Os05g0110300 – Os05g0110300 protein in Oryza sativa

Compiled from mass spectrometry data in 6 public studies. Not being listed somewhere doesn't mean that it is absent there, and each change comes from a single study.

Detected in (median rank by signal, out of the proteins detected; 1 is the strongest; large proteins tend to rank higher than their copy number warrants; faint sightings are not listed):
* seedling	no. 310 of 4200 (1 study)
* shoot (Oryza sativa with Rhizoctonia solani)	no. 360 of 4300 (1 study)
* shoot	no. 360 of 4300 (1 study)
* leaf	no. 560 of 6800 (4 studies, 210 to 1900)
* leaf (Oryza sativa with Schizotetranychus oryzae)	no. 200 of 510 (1 study)
* seed	no. 3000 of 6000 (1 study)

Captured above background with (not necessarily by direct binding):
* pull-downs from native extracts of 2-week-old rice seedlings | pull-down from GPX1-overexpressing line vs wild type | 2.9x (n=3)

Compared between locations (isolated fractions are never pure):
* Oryza sativa | seed vs leaf | 1.9x lower (n=3)